Candida albicans Large ribosomal subunit protein eL34 (RPL34B)

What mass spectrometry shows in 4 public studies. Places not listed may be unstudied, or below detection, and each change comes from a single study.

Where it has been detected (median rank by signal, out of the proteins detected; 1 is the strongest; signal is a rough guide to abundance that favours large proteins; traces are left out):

bone marrow-derived macrophages (Mus musculus with Candida albicans) | rank 530 of 9300 (1 study)
cultured cells | rank 500 of 3600 (3 studies, 37 to 630)

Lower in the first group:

Candida albicans cells; 60 min copper stress vs before copper, wild type: 1.7× (n=2)